**Cavin2 Caveolae-associated protein 2, Rattus norvegicus [Q66H98]**

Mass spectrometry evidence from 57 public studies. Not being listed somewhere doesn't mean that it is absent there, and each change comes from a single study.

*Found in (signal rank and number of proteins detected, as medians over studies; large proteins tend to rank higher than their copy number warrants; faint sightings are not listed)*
- lung: #45 of 5100 (3 studies, 25 to 91)
- right atrium: #220 of 5700 (1 study)
- left atrium: #250 of 5600 (1 study)
- blood: #130 of 1400 (1 study)
- left ventricle: #280 of 5400 (1 study)
- right ventricle: #290 of 3200 (2 studies, 200 to 380)
- heart left ventricle: #370 of 3300 (5 studies, 200 to 460)
- heart ventricle: #300 of 2100 (1 study)
- glomerulus: #550 of 6200 (1 study)
- heart: #360 of 2100 (14 studies, middle half 300 to 400)
- spleen: #400 of 2600 (1 study)
- atrial cardiomyocytes: #580 of 4400 (1 study)
- kidney tubules: #1000 of 5900 (1 study)
- colon: #580 of 1800 (1 study)
- muscle: #520 of 1400 (1 study)
- cardiomyocytes: #850 of 3500 (4 studies, 720 to 1300)
- skeletal muscle: #810 of 2600 (2 studies, 560 to 1100)
- submandibular gland: #1200 of 4700 (1 study)
- cardiac fibroblasts: #1000 of 2800 (1 study)
- cardiomyocyte-neuron co-culture: #950 of 2500 (1 study)
- lateral septum: #1400 of 3800 (1 study)
- neurointermediate lobe of pituitary: #2000 of 7400 (2 studies, 1500 to 2600)
- spinal cord: #2100 of 6200 (3 studies, 1700 to 2600)
- kidney: #2000 of 5100 (5 studies, 1200 to 3000)
- prostate: #1800 of 3900 (1 study)
- thymus: #2000 of 3800 (1 study)
- liver: #2100 of 4100 (5 studies, 1100 to 2900)
- testis: #1800 of 2900 (3 studies, 1400 to 3800)
- primitive heart tube: #3400 of 7100 (1 study)
- trigeminal ganglion: #2900 of 4800 (1 study)
- medial prefrontal cortex: #3000 of 4500 (1 study)
- hippocampus: #4600 of 8500 (2 studies, 3700 to 5600)

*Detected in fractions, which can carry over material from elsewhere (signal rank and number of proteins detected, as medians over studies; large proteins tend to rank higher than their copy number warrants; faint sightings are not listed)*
- precision-cut lung slices, culture medium: #23 of 220 (1 study)
- L6 myoblasts, membranes: #500 of 6200 (1 study)
- right ventricle, mitochondria: #350 of 2500 (1 study)

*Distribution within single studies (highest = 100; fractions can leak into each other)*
- lung 100, heart 46, spleen 16, skeletal muscle 12, down to brain 1
- lung 100, skeletal muscle 9, kidney 4, testis 1
- microvascular fragment spheroids 100, angiotumoroids 9

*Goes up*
- angiotumoroids of primary rat breast tumor cells co-cultured with adipose-derived microvascular fragments in low-attachment culture vs spheroids of primary rat breast tumor cells grown in low-attachment culture | angiotumoroid (tumor cells plus microvascular fragments) vs tumor cell spheroid | quantified only in Angiotumoroid (n=4)

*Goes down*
- angiotumoroids of primary rat breast tumor cells co-cultured with adipose-derived microvascular fragments in low-attachment culture vs spheroids of rat adipose-derived microvascular fragments grown in low-attachment culture | angiotumoroid (tumor cells plus microvascular fragments) vs microvascular fragment spheroid | 11-fold (n=4)
- colon tissue of rats | TNBS-induced ulcerative colitis vs untreated control | 1.6-fold (n=3)

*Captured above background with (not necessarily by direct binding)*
- streptavidin pull-downs from adult rat cardiomyocytes expressing Cavβ2b-V5-APEX2, treated with biotin-phenol | biotinylated (+H2O2) vs non-activated (-H2O2) Cavβ2b-APEX2 pull-down | quantified only in with H2O2 (n=3)

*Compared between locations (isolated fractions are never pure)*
- Rattus norvegicus | kidney vs lung | 30-fold lower (n=8, technical repeats)
- Rattus norvegicus | tubules vs glomeruli, after ex vivo perifusion | 1.8-fold lower (n=3)
- Rattus norvegicus | lung vs kidney | 26-fold higher (n=4)
- Rattus norvegicus | skeletal muscle vs liver, both fresh frozen | 6.2-fold higher (n=4)
- heart tissue of rats | right atrium vs right ventricle | 1.5-fold higher (n=3)
- Rattus norvegicus | skeletal muscle vs heart | 3.3-fold lower (n=8, technical repeats)
- Rattus norvegicus | leg muscle vs kidney | 2.6-fold higher (n=4)
- Rattus norvegicus | testis vs kidney | 2.5-fold lower (n=4)

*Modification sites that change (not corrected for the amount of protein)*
- S178 phosphorylation (Q66H98): differentiated rat L6 myotubes | hyperosmotic stress vs untreated | 4.3-fold lower (n=3)
- S246 phosphorylation (Q66H98): differentiated rat L6 myotubes | DNP vs untreated | 2.4-fold lower (n=4)
- S27 phosphorylation (Q66H98): differentiated rat L6 myotubes | hyperosmotic stress vs untreated | 3-fold lower (n=3)
- S287 phosphorylation (Q66H98): differentiated rat L6 myotubes | aripiprazole vs untreated | 1.5-fold lower (n=4)
- S287 phosphorylation (Q66H98): differentiated rat L6 myotubes | hyperosmotic stress vs untreated | 3.5-fold lower (n=3)
- S292 phosphorylation (Q66H98): differentiated rat L6 myotubes | aripiprazole vs untreated | 1.5-fold lower (n=4)
- S292 phosphorylation (Q66H98): differentiated rat L6 myotubes | hyperosmotic stress vs untreated | 3.4-fold lower (n=3)
- S295 phosphorylation (Q66H98): differentiated rat L6 myotubes | aripiprazole vs untreated | 2.1-fold lower (n=4)
- S295 phosphorylation (Q66H98): differentiated rat L6 myotubes | hyperosmotic stress vs untreated | 12-fold lower (n=3)
- S306 phosphorylation (Q66H98): differentiated rat L6 myotubes | AICAR and A-769662 vs untreated | 3-fold lower (n=3)
- S358 phosphorylation (Q66H98): differentiated rat L6 myotubes | hyperosmotic stress vs untreated | 7-fold lower (n=3)
- S389 phosphorylation (Q66H98): differentiated rat L6 myotubes | hyperosmotic stress vs untreated | 2.3-fold lower (n=3)
- T367 phosphorylation (Q66H98): differentiated rat L6 myotubes | hyperosmotic stress vs untreated | 69-fold lower (n=3)